**Pseudomonas aeruginosa Protease LasA (lasA)**

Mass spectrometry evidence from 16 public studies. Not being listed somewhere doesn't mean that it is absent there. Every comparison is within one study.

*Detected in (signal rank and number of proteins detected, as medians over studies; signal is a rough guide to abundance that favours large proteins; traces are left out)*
pellicle biofilm; rank 130 of 1800 (1 study)
cultured cells; rank 1000 of 2800 (11 studies, middle half 920 to 1600)
cultured cells (Pseudomonas aeruginosa with Pseudomonas phage phiKZ); rank 1700 of 2700 (1 study)
cultured cells (Pseudomonas aeruginosa with Pseudomonas phage WCHPA-P1); rank 2200 of 3400 (1 study)

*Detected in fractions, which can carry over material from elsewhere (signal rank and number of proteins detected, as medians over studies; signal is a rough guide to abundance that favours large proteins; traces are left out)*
cultured cells, culture medium; rank 56 of 330 (2 studies, 4 to 110)

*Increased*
10 µM calprotectin vs untreated — Pseudomonas aeruginosa PA14 cells grown in metal-replete chemically defined medium — 9.2-fold (n=5)
10 h vs 1 h of growth — Pseudomonas aeruginosa PA14 liquid cultures — 1.8-fold (n=4)

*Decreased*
oxaborole-resistant mutant 5 vs wild type — Pseudomonas aeruginosa cultured in LB medium to early stationary phase — 2.3-fold (n=4)
oxaborole-resistant mutant 7 vs wild type — Pseudomonas aeruginosa cultured in LB medium to early stationary phase — 2.1-fold (n=4)
oxaborole-resistant mutant 10 vs wild type — Pseudomonas aeruginosa cultured in LB medium to early stationary phase — 8.6-fold (n=4)
oxaborole-resistant mutant 11 vs wild type — Pseudomonas aeruginosa cultured in LB medium to early stationary phase — 14-fold (n=4)
transition to carbon starvation (immediately after switch) vs 48 h nitrogen starvation — Pseudomonas aeruginosa UCBPP-PA14 cells in MOPS minimal medium — 2.1-fold (n=4)
24 h carbon starvation (after nitrogen starvation) vs 48 h nitrogen starvation — Pseudomonas aeruginosa UCBPP-PA14 cells in MOPS minimal medium — 2.6-fold (n=4)
nutrient-replete growth vs 48 h nitrogen starvation — Pseudomonas aeruginosa UCBPP-PA14 cells in MOPS minimal medium — 20-fold (n=4)
10 µM D3 vs DMSO — Pseudomonas aeruginosa PAO1 cells — 1.7-fold (n=4)